# Proteome of human HEK293 cells (1 to 356 of 8191)

Whole-cell lysate of the HEK293 human embryonic kidney-derived cell line, digested with trypsin and LysC, fractionated by high-pH reversed-phase chromatography and measured by label-free LC-MS/MS. HEK293 cells are widely used for protein expression and are known to carry neuronal-like features.

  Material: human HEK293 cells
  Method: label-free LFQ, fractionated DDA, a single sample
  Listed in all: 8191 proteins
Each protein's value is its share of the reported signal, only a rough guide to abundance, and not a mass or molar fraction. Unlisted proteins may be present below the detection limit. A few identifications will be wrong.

  HSPA1A/HSPA1B, Heat shock 70 kDa protein 1A: 0.89%
  EEF1A1/EEF1A1P5, Elongation factor 1-alpha 1: 0.85%
  ACTB, Actin, cytoplasmic 1: 0.82%
  FLNA, Filamin-A: 0.75%
  HSP90AB1, Heat shock protein HSP 90-beta: 0.73%
  TUBA1B, Tubulin alpha-1B chain: 0.69%
  ENO1, Alpha-enolase: 0.65%
  B4DR52, Histone H2B: 0.63%
  HSPA8, Heat shock cognate 71 kDa protein: 0.63%
  VIM, Vimentin: 0.61%
  HSPD1, 60 kDa heat shock protein, mitochondrial: 0.55%
  EEF2, Elongation factor 2: 0.54%
  PRDX1, Peroxiredoxin-1: 0.52%
  H4C1, Histone H4: 0.5%
  HNRNPA2B1, Heterogeneous nuclear ribonucleoproteins A2/B1: 0.48%
  NCL, Nucleolin: 0.46%
  H1-2, Histone H1.2: 0.46%
  TUBB4B, Tubulin beta-4B chain: 0.45%
  PRKDC, DNA-dependent protein kinase catalytic subunit: 0.45%
  ALDOA, Fructose-bisphosphate aldolase A: 0.44%
  H2AC18/H2AC20, Histone H2A type 2-A: 0.43%
  YWHAE, 14-3-3 protein epsilon: 0.42%
  CKB, Creatine kinase B-type: 0.42%
  HSP90AA1, Heat shock protein HSP 90-alpha: 0.42%
  NEFM, Neurofilament medium polypeptide: 0.4%
  PKM, Pyruvate kinase PKM: 0.4%
  RPS27A, Ubiquitin-ribosomal protein eS31 fusion protein: 0.38%
  HNRPK, Heterogeneous nuclear ribonucleoprotein K: 0.36%
  TPI1, Triosephosphate isomerase: 0.36%
  FASN, Fatty acid synthase: 0.34%
  GAPDH, Glyceraldehyde-3-phosphate dehydrogenase: 0.33%
  DYNC1H1, Cytoplasmic dynein 1 heavy chain 1: 0.33%
  LDHB, L-lactate dehydrogenase B chain: 0.33%
  HNRNPM, Heterogeneous nuclear ribonucleoprotein M: 0.32%
  HSP90B1, Endoplasmin: 0.31%
  NME2, Nucleoside diphosphate kinase B: 0.3%
  PARP1, Poly [ADP-ribose] polymerase 1: 0.3%
  HNRNPA1/HNRNPA1L2, Heterogeneous nuclear ribonucleoprotein A1: 0.3%
  UBA1, Ubiquitin-like modifier-activating enzyme 1: 0.3%
  MYH9, Myosin-9: 0.29%
  CCT8, T-complex protein 1 subunit theta: 0.29%
  HNRNPU, Heterogeneous nuclear ribonucleoprotein U: 0.28%
  LDHA, L-lactate dehydrogenase A chain: 0.28%
  HNRNPC, Heterogeneous nuclear ribonucleoprotein C: 0.28%
  PGK1, Phosphoglycerate kinase 1: 0.27%
  PPIA, Peptidyl-prolyl cis-trans isomerase A: 0.27%
  EIF4A1, Eukaryotic initiation factor 4A-I: 0.27%
  RPS3, Small ribosomal subunit protein uS3: 0.24%
  RAN, GTP-binding nuclear protein Ran: 0.24%
  ACTN4, Alpha-actinin-4: 0.24%
  NPM1, Nucleophosmin: 0.24%
  NASP, Nuclear autoantigenic sperm protein: 0.24%
  MDH2, Malate dehydrogenase, mitochondrial: 0.23%
  DDX17, Probable ATP-dependent RNA helicase DDX17: 0.23%
  PLEC, Plectin: 0.23%
  DHX9, ATP-dependent RNA helicase A: 0.22%
  CCT3, T-complex protein 1 subunit gamma: 0.22%
  ATP5F1B, ATP synthase F(1) complex subunit beta, mitochondrial: 0.22%
  MTHFD1, C-1-tetrahydrofolate synthase, cytoplasmic: 0.22%
  CCT2, T-complex protein 1 subunit beta: 0.22%
  SERBP1, SERPINE1 mRNA-binding protein 1: 0.22%
  FLNB, Filamin-B: 0.22%
  ANXA2/ANXA2P2, Annexin A2: 0.22%
  CFL1, Cofilin-1: 0.21%
  STIP1, Stress-induced-phosphoprotein 1: 0.21%
  HSPA5, Endoplasmic reticulum chaperone BiP: 0.2%
  HNRNPH1, Heterogeneous nuclear ribonucleoprotein H: 0.2%
  ILF3, Interleukin enhancer-binding factor 3: 0.2%
  HNRNPR, Heterogeneous nuclear ribonucleoprotein R: 0.2%
  CSE1L, Exportin-2: 0.2%
  XRCC6, X-ray repair cross-complementing protein 6: 0.2%
  HSPA9, Stress-70 protein, mitochondrial: 0.2%
  AHNAK, Neuroblast differentiation-associated protein AHNAK: 0.2%
  EEF1G, Elongation factor 1-gamma: 0.2%
  PA2G4, Proliferation-associated protein 2G4: 0.2%
  CCT5, T-complex protein 1 subunit epsilon: 0.19%
  TCP1, T-complex protein 1 subunit alpha: 0.19%
  DDX39B, Spliceosome RNA helicase DDX39B: 0.19%
  LRPPRC, Leucine-rich PPR motif-containing protein, mitochondrial: 0.19%
  CLTC, Clathrin heavy chain 1: 0.19%
  RPS3A, Small ribosomal subunit protein eS1: 0.19%
  ATP5F1A, ATP synthase F(1) complex subunit alpha, mitochondrial: 0.19%
  NEFL, Neurofilament light polypeptide: 0.19%
  EIF5A/EIF5AL1, Eukaryotic translation initiation factor 5A-1: 0.19%
  CA2, Carbonic anhydrase 2: 0.19%
  CCT4, T-complex protein 1 subunit delta: 0.19%
  LMNB1, Lamin-B1: 0.19%
  SLC25A5, ADP/ATP translocase 2: 0.19%
  SPTAN1, Spectrin alpha chain, non-erythrocytic 1: 0.19%
  PLS3, Plastin-3: 0.18%
  DKFZp686J1372, Epididymis luminal protein 189: 0.18%
  TRIM28, Transcription intermediary factor 1-beta: 0.18%
  PDIA3, Protein disulfide-isomerase A3: 0.18%
  RPS4X, Small ribosomal subunit protein eS4, X isoform: 0.18%
  SFPQ, Splicing factor, proline- and glutamine-rich: 0.18%
  CCT7, T-complex protein 1 subunit eta: 0.18%
  KPNB1, Importin subunit beta-1: 0.17%
  CANX, Calnexin: 0.17%
  GANAB, Neutral alpha-glucosidase AB: 0.17%
  RPL6, Large ribosomal subunit protein eL6: 0.17%
  KHSRP, Far upstream element-binding protein 2: 0.17%
  YWHAZ, 14-3-3 protein zeta/delta: 0.17%
  HNRNPL, Heterogeneous nuclear ribonucleoprotein L: 0.17%
  H3C15, Histone H3.2: 0.17%
  NONO, Non-POU domain-containing octamer-binding protein: 0.17%
  CCT6A, T-complex protein 1 subunit zeta: 0.17%
  SPTBN1, Spectrin beta chain, non-erythrocytic 1: 0.16%
  EPRS1, Bifunctional glutamate/proline--tRNA ligase: 0.16%
  SNRNP200, U5 small nuclear ribonucleoprotein 200 kDa helicase: 0.16%
  RPL3, Large ribosomal subunit protein uL3: 0.16%
  ACTBL2, Beta-actin-like protein 2: 0.16%
  VCP, Transitional endoplasmic reticulum ATPase: 0.16%
  DDX21, Nucleolar RNA helicase 2: 0.16%
  PHGDH, D-3-phosphoglycerate dehydrogenase: 0.16%
  HNRNPD, Heterogeneous nuclear ribonucleoprotein D0: 0.15%
  RPL4, Large ribosomal subunit protein uL4: 0.15%
  TAGLN2, Transgelin-2: 0.15%
  ACLY, ATP-citrate synthase: 0.15%
  PPA1, Inorganic pyrophosphatase: 0.15%
  XRCC5, X-ray repair cross-complementing protein 5: 0.15%
  TUFM, Elongation factor Tu, mitochondrial: 0.15%
  MATR3, Matrin-3: 0.14%
  TUBB, Tubulin beta chain: 0.14%
  ATP1A1, Sodium/potassium-transporting ATPase subunit alpha-1: 0.14%
  PGAM1, Phosphoglycerate mutase 1: 0.14%
  PHB1, Prohibitin 1: 0.14%
  PCBP1, Poly(rC)-binding protein 1: 0.14%
  FKBP4, Peptidyl-prolyl cis-trans isomerase FKBP4: 0.14%
  RPL5, Large ribosomal subunit protein uL18: 0.14%
  PRDX6, Peroxiredoxin-6: 0.14%
  TKT, Transketolase: 0.13%
  SND1, Staphylococcal nuclease domain-containing protein 1: 0.13%
  RPLP0, Large ribosomal subunit protein uL10: 0.13%
  SSB, Lupus La protein: 0.13%
  YARS1, Tyrosine--tRNA ligase, cytoplasmic: 0.13%
  GART, Trifunctional purine biosynthetic protein adenosine-3: 0.13%
  RPSA, Small ribosomal subunit protein uS2: 0.13%
  SHMT2, Serine hydroxymethyltransferase, mitochondrial: 0.13%
  IPO5, Importin-5: 0.13%
  CALR, Calreticulin: 0.13%
  RPL10A, Large ribosomal subunit protein uL1: 0.13%
  RPLP2, Large ribosomal subunit protein P2: 0.13%
  EIF4G1, Eukaryotic translation initiation factor 4 gamma 1: 0.13%
  AHCY, Adenosylhomocysteinase: 0.13%
  PABPC1/PABPC3, Polyadenylate-binding protein 1: 0.13%
  RACK1, Small ribosomal subunit protein RACK1: 0.13%
  RPS9, Small ribosomal subunit protein uS4: 0.13%
  EIF3A, Eukaryotic translation initiation factor 3 subunit A: 0.13%
  TXN, Thioredoxin: 0.13%
  ANXA5, Annexin A5: 0.12%
  SYNCRIP, Heterogeneous nuclear ribonucleoprotein Q: 0.12%
  FSCN1, Fascin: 0.12%
  RPS2, Small ribosomal subunit protein uS5: 0.12%
  RPL7, Large ribosomal subunit protein uL30: 0.12%
  RPL12, Large ribosomal subunit protein uL11: 0.12%
  MCM3, DNA replication licensing factor MCM3: 0.12%
  RBBP7, Histone-binding protein RBBP7: 0.12%
  RPL13, Large ribosomal subunit protein eL13: 0.12%
  DDX5, Probable ATP-dependent RNA helicase DDX5: 0.12%
  PFN1, Profilin-1: 0.12%
  SET, Protein SET: 0.12%
  RPL7A, Large ribosomal subunit protein eL8: 0.12%
  EEF1D, Elongation factor 1-delta: 0.12%
  RPN1, Dolichyl-diphosphooligosaccharide--protein glycosyltransferase subunit 1: 0.12%
  RPS18, Small ribosomal subunit protein uS13: 0.12%
  EIF3B, Eukaryotic translation initiation factor 3 subunit B: 0.11%
  PRPF8, Pre-mRNA-processing-splicing factor 8: 0.11%
  RUVBL1, RuvB-like 1: 0.11%
  YBX1, Y-box-binding protein 1: 0.11%
  CAD, Multifunctional protein CAD: 0.11%
  DDX3X, ATP-dependent RNA helicase DDX3X: 0.11%
  IARS1, Isoleucine--tRNA ligase, cytoplasmic: 0.11%
  UCHL1, Ubiquitin carboxyl-terminal hydrolase isozyme L1: 0.11%
  MCM6, DNA replication licensing factor MCM6: 0.11%
  IMPDH2, Inosine-5'-monophosphate dehydrogenase 2: 0.11%
  MARCKS, Myristoylated alanine-rich C-kinase substrate: 0.11%
  TRAP1, Heat shock protein 75 kDa, mitochondrial: 0.11%
  HSPA4, Heat shock 70 kDa protein 4: 0.11%
  B4DVJ0, Glucose-6-phosphate isomerase: 0.11%
  TALDO1, Transaldolase: 0.11%
  SF3B1, Splicing factor 3B subunit 1: 0.11%
  PAICS, Bifunctional phosphoribosylaminoimidazole carboxylase/phosphoribosylaminoimidazole succinocarboxamide synthetase: 0.11%
  ANP32A, Acidic leucine-rich nuclear phosphoprotein 32 family member A: 0.11%
  LMNA, Prelamin-A/C: 0.11%
  HMGB1/HMGB1P1, High mobility group protein B1: 0.1%
  GCN1, Stalled ribosome sensor GCN1: 0.1%
  RPS16, Small ribosomal subunit protein uS9: 0.1%
  SRSF1, Serine/arginine-rich splicing factor 1: 0.1%
  RPS19, Small ribosomal subunit protein eS19: 0.1%
  VDAC1, Non-selective voltage-gated ion channel VDAC1: 0.1%
  RPS8, Small ribosomal subunit protein eS8: 0.1%
  PHB2, Prohibitin-2: 0.1%
  CALM3/CALM2/CALM1, Calmodulin-3: 0.1%
  GSTP1, Glutathione S-transferase P: 0.1%
  RPL11, Large ribosomal subunit protein uL5: 0.1%
  RPL18, Large ribosomal subunit protein eL18: 0.1%
  TARS1, Threonine--tRNA ligase 1, cytoplasmic: 0.1%
  RPL23A, Large ribosomal subunit protein uL23: 0.1%
  HNRNPA3, Heterogeneous nuclear ribonucleoprotein A3: 0.099%
  PDIA4, Protein disulfide-isomerase A4: 0.099%
  PPIB, Peptidyl-prolyl cis-trans isomerase B: 0.098%
  VCL, Vinculin: 0.098%
  ATIC, Bifunctional purine biosynthesis protein ATIC: 0.098%
  CSTB, Cystatin-B: 0.098%
  XPO1, Exportin-1: 0.098%
  P4HB, Protein disulfide-isomerase: 0.097%
  RUVBL2, RuvB-like 2: 0.097%
  HSPE1-MOB4, 10 kDa heat shock protein, mitochondrial: 0.097%
  RPS6, Small ribosomal subunit protein eS6: 0.096%
  RPL8, Large ribosomal subunit protein uL2: 0.096%
  MYH10, Myosin-10: 0.095%
  RPL26, Large ribosomal subunit protein uL24: 0.094%
  CAND1, Cullin-associated NEDD8-dissociated protein 1: 0.094%
  MSN, Moesin: 0.094%
  PPP2R1A, Serine/threonine-protein phosphatase 2A 65 kDa regulatory subunit A alpha isoform: 0.093%
  RPS11, Small ribosomal subunit protein uS17: 0.092%
  PARK7, Parkinson disease protein 7: 0.092%
  PRDX2, Peroxiredoxin-2: 0.091%
  RPL17, Large ribosomal subunit protein uL22: 0.09%
  PEBP1, Phosphatidylethanolamine-binding protein 1: 0.09%
  RPS25, Small ribosomal subunit protein eS25: 0.09%
  DARS1, Aspartate--tRNA ligase, cytoplasmic: 0.089%
  MAP4, Microtubule-associated protein: 0.089%
  PTBP1, Polypyrimidine tract-binding protein 1: 0.089%
  ERH, Enhancer of rudimentary homolog: 0.089%
  RPS5, Small ribosomal subunit protein uS7: 0.089%
  RPL10, Ribosomal protein L10: 0.089%
  EZR, Ezrin: 0.088%
  RPS12, Small ribosomal subunit protein eS12: 0.088%
  TPR, Nucleoprotein TPR: 0.088%
  B4DKR1, MICOS complex subunit MIC60: 0.087%
  IGF2BP1, Insulin-like growth factor 2 mRNA-binding protein 1: 0.087%
  PSMD2, 26S proteasome non-ATPase regulatory subunit 2: 0.086%
  EFTUD2, 116 kDa U5 small nuclear ribonucleoprotein component: 0.086%
  MCM4, DNA replication licensing factor MCM4: 0.085%
  CAP1, Adenylyl cyclase-associated protein 1: 0.085%
  TLN1, Talin-1: 0.084%
  SUPT16H, FACT complex subunit SPT16: 0.084%
  PRKCSH, Glucosidase 2 subunit beta: 0.084%
  RBMX, RNA-binding motif protein, X chromosome: 0.084%
  EPPK1, Epiplakin: 0.084%
  RANBP1, Ran-specific GTPase-activating protein: 0.083%
  DHX15, ATP-dependent RNA helicase DHX15: 0.083%
  MIF, Macrophage migration inhibitory factor: 0.083%
  PRDX4, Peroxiredoxin-4: 0.083%
  VARS1, Valine--tRNA ligase: 0.083%
  DDB1, DNA damage-binding protein 1: 0.083%
  NUDC, Nuclear migration protein nudC: 0.082%
  GDI2, Rab GDP dissociation inhibitor beta: 0.082%
  HNRNPDL, Heterogeneous nuclear ribonucleoprotein D-like: 0.082%
  NOP56, Nucleolar protein 56: 0.082%
  NPEPPS, Puromycin-sensitive aminopeptidase: 0.081%
  MCM2, DNA replication licensing factor MCM2: 0.081%
  CACYBP, Calcyclin-binding protein: 0.081%
  RPL27A, Large ribosomal subunit protein uL15: 0.08%
  TOP1, DNA topoisomerase 1: 0.08%
  EIF2S2, Eukaryotic translation initiation factor 2 subunit 2: 0.079%
  PSAT1, Phosphoserine aminotransferase: 0.079%
  SNRNP70, U1 small nuclear ribonucleoprotein 70 kDa: 0.078%
  B4E0X8, Far upstream element-binding protein 1: 0.078%
  B2RDE8, cDNA, FLJ96580, highly similar to Homo sapiens hepatoma-derived growth factor (high-mobility group protein 1-like) (HDGF), mRNA: 0.078%
  RPL15, Large ribosomal subunit protein eL15: 0.078%
  SF3B3, Splicing factor 3B subunit 3: 0.078%
  RCC2, Protein RCC2: 0.078%
  KIF5B, Kinesin-1 heavy chain: 0.078%
  G3BP1, Ras GTPase-activating protein-binding protein 1: 0.077%
  EIF2S3/EIF2S3B, Eukaryotic translation initiation factor 2 subunit 3: 0.076%
  FBL, rRNA 2'-O-methyltransferase fibrillarin: 0.076%
  TMPO, Lamina-associated polypeptide 2, isoform alpha: 0.076%
  IQGAP1, Ras GTPase-activating-like protein IQGAP1: 0.075%
  PTMA, Prothymosin alpha: 0.075%
  SF3A1, Splicing factor 3A subunit 1: 0.075%
  DUT, Deoxyuridine 5'-triphosphate nucleotidohydrolase, mitochondrial: 0.075%
  SRSF2, Serine/arginine-rich splicing factor 2: 0.074%
  EEF1B2, Elongation factor 1-beta: 0.074%
  RPL27, Large ribosomal subunit protein eL27: 0.074%
  RSL1D1, Ribosomal L1 domain-containing protein 1: 0.073%
  YWHAQ, 14-3-3 protein theta: 0.073%
  DDX1, ATP-dependent RNA helicase DDX1: 0.073%
  EIF5B, Eukaryotic translation initiation factor 5B: 0.073%
  MCM5, DNA replication licensing factor MCM5: 0.073%
  PDCD6IP, Programmed cell death 6-interacting protein: 0.072%
  MYBBP1A, Myb-binding protein 1A: 0.072%
  H2BC3, Histone H2B type 1-B: 0.072%
  RPS20, Small ribosomal subunit protein uS10: 0.071%
  PSMA7, Proteasome subunit alpha type-7: 0.071%
  COPA, Coatomer subunit alpha: 0.071%
  RPS13, Small ribosomal subunit protein uS15: 0.071%
  GLO1, Lactoylglutathione lyase: 0.071%
  NAP1L1, Nucleosome assembly protein 1-like 1: 0.07%
  FABP5, Fatty acid-binding protein 5: 0.07%
  EIF3C/EIF3CL, Eukaryotic translation initiation factor 3 subunit C: 0.07%
  PCNA, Proliferating cell nuclear antigen: 0.07%
  SOD1, Superoxide dismutase [Cu-Zn]: 0.07%
  ATP2A2, Sarcoplasmic/endoplasmic reticulum calcium ATPase 2: 0.07%
  SRSF3, Serine/arginine-rich splicing factor 3: 0.07%
  SMC1A, Structural maintenance of chromosomes protein 1A: 0.07%
  PPP1CA, Serine/threonine-protein phosphatase PP1-alpha catalytic subunit: 0.07%
  PRDX3, Thioredoxin-dependent peroxide reductase, mitochondrial: 0.069%
  SMC3, Structural maintenance of chromosomes protein 3: 0.069%
  HDLBP, Vigilin: 0.069%
  RANBP2, E3 SUMO-protein ligase RanBP2: 0.068%
  APEX1, DNA repair nuclease/redox regulator APEX1: 0.068%
  SF3B2, Splicing factor 3B subunit 2: 0.068%
  CS, Citrate synthase, mitochondrial: 0.068%
  CLIC1, Chloride intracellular channel protein 1: 0.068%
  ANXA6, Annexin: 0.068%
  A0A384N6B9, Epididymis secretory sperm binding protein: 0.068%
  EIF3L, Eukaryotic translation initiation factor 3 subunit L: 0.068%
  PDIA6, Protein disulfide-isomerase A6: 0.068%
  AKAP12, A-kinase anchor protein 12: 0.067%
  PSMA5, Proteasome subunit alpha type-5: 0.067%
  HUWE1, E3 ubiquitin-protein ligase HUWE1: 0.066%
  RPL14, Large ribosomal subunit protein eL14: 0.066%
  RPL23, Large ribosomal subunit protein uL14: 0.066%
  TCOF1, Treacle protein: 0.066%
  STMN1, Stathmin: 0.066%
  RPL18A, Large ribosomal subunit protein eL20: 0.066%
  MDH1, Malate dehydrogenase, cytoplasmic: 0.066%
  MCM7, DNA replication licensing factor MCM7: 0.065%
  NUMA1: 0.065%
  RARS1, Arginine--tRNA ligase, cytoplasmic: 0.065%
  SRSF7, Serine/arginine-rich splicing factor 7: 0.065%
  LARS1, Leucine--tRNA ligase, cytoplasmic: 0.065%
  MARS1, Methionine--tRNA ligase, cytoplasmic: 0.065%
  EIF4H, Eukaryotic translation initiation factor 4H: 0.065%
  VDAC2, Non-selective voltage-gated ion channel VDAC2: 0.065%
  TOP2A, DNA topoisomerase 2-alpha: 0.064%
  PSMA1, Proteasome subunit alpha type-1: 0.064%
  GOT2, Aspartate aminotransferase, mitochondrial: 0.064%
  GARS1, Glycine--tRNA ligase: 0.064%
  DSP, Desmoplakin: 0.064%
  ACAT1, Acetyl-CoA acetyltransferase, mitochondrial: 0.064%
  MAT2A, S-adenosylmethionine synthase isoform type-2: 0.064%
  RPL31, Large ribosomal subunit protein eL31: 0.064%
  EIF2S1, Eukaryotic translation initiation factor 2 subunit 1: 0.064%
  CHD4, Chromodomain-helicase-DNA-binding protein 4: 0.064%
  HNRNPF, Heterogeneous nuclear ribonucleoprotein F: 0.063%
  STRAP, Serine-threonine kinase receptor-associated protein: 0.063%
  EIF3I, Eukaryotic translation initiation factor 3 subunit I: 0.063%
  ALDH18A1, Delta-1-pyrroline-5-carboxylate synthase: 0.063%
  SAFB, Scaffold attachment factor B1: 0.063%
  RPL35A, Large ribosomal subunit protein eL33: 0.063%
  ABCE1, ATP-binding cassette sub-family E member 1: 0.062%
  RPS14, Small ribosomal subunit protein uS11: 0.062%
  YWHAB, 14-3-3 protein beta/alpha: 0.062%
  NAA15, N-alpha-acetyltransferase 15, NatA auxiliary subunit: 0.062%
  RTCB, RNA-splicing ligase RtcB homolog: 0.062%
  PSMC2, 26S proteasome regulatory subunit 7: 0.062%
  NARS1, Asparagine--tRNA ligase, cytoplasmic: 0.062%
  HNRNPAB, Heterogeneous nuclear ribonucleoprotein A/B: 0.062%
  RAD23B, UV excision repair protein RAD23 homolog B: 0.062%
  PSMD11, 26S proteasome non-ATPase regulatory subunit 11: 0.061%
  RPS17, Small ribosomal subunit protein eS17: 0.061%
  DEK, Protein DEK: 0.061%
  RCC1, Regulator of chromosome condensation: 0.061%

Neurofilament medium polypeptide (NEFM) and brain-type creatine kinase (CKB) rank among the most abundant proteins, consistent with the neuronal character often reported for HEK293. Chaperones, histones and hnRNPs dominate the rest of the top, and keratins do not appear among the leading proteins.